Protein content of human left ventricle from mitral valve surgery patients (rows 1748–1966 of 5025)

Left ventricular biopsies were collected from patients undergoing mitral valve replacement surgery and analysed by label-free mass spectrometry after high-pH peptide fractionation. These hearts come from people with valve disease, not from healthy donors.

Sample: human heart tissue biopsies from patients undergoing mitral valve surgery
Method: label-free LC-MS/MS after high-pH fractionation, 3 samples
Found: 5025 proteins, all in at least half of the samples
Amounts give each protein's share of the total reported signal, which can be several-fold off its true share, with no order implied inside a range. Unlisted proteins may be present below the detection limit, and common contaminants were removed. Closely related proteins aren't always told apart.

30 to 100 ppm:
ANP32B
ARHGAP35
ATL3
C8orf82
CCS
CDC5L
CHDH
COL1A2
COPS8
CPVL
CRYL1
CTSG
D2HGDH
DDX6
DNAJC8
DUT
EIF2S2
EIF3L
ENAH
ENOPH1
ENSA
ERAP1
ERC1
ESYT2
FDX1
GLRX3
GMPR
GNG5
GSK3B
HINT3
ITGB1BP2
KYAT3
MARCKS
METAP2
MRPL4
MYZAP
NAPG
NUDT19
NUDT9
PGLYRP2
PHKB
PLGRKT
PLIN5
PRUNE1
PTMA
RABGGTA
RBM3
RHOT1
RPL11
SEPTIN6
SERPINA6
SPARCL1
TANC1
THNSL1
TRIM25
TRMT112
TSN
UBE2D1
VAMP3
VPS26A
VPS36

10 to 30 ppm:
ABCB8
AC036214.3
ACOX1
ACSL3
ADPRS
AGO2
ARPC5
ART3
ATP6V1E1
BCAP29
BPGM
C12orf57
C7orf55-LUC7L2
CACYBP
CAPRIN1
CCDC22
CCDC90B
CD9
CFI
CHCHD10
CHCHD4
CHMP1A
CLASP1
CLIC2
COL4A1
COMTD1
COPB1
COPG2
CRADD
CRK
CUTA
CYB5B
CYGB
DDX5
DNAJC7
DOCK1
DTYMK
EEFSEC
EIF2A
EIF3E
EIF4B
EIF5B
ELAVL1
EMC1
EMILIN3
ERH
FAM98B
FASN
FKBP5
FMOD
GAMT
GBP1
GGCT
GGT5
GIMAP4
GK
GMPPA
GNB4
GORASP2
GRSF1
H1-5
HGS
HNRNPA0
HNRNPH3
HTRA2
IGFBP7
ITIH3
LAMA5
LAMP1
LCMT1
LHPP
LIAS
LMAN2
LPL
LSS
MAP2K1
MAP7D1
MAPK3
MAPRE3
MEMO1
METAP1
MMRN2
MRPL11
MRPL27
MRPL38
MRPL43
MRPL44
MRPL45
MRPL50
MRPL53
MRPS15
MRPS18A
MRPS2
MTIF3
MTR
MXRA7
MYL12A/MYL12B
MYO18B
NAPRT
NDUFAF5
NDUFAF7
NEK9
NIBAN2
NIF3L1
NLN
NMNAT3
OLFML1
OLFML3
PACS1
PEPD
PFAS
PICALM
PML
PON1
POR
PPM1K
PPP1R2
PPP2CA
PROS1
RABEP1
RANBP1
RNF114
RPS25
RRAS2
SACM1L
SDHAF2
SEPTIN8
SERPINB9
SF1
SF3B2
SH3BP5L
SNRPD2
SRSF2
SRSF7
STMN1
STUB1
SYNE1
SYNE2
TARDBP
TIMM10
TIPRL
TMED7
TOMM40
TPSB2/TPSAB1
UAP1L1
UBA2
UBAP2L
UBE2I
UBE2V1
UBE3A
UBQLN2
UBR4
USP15
USP47
USP7
VPS33A
XPO1
YARS2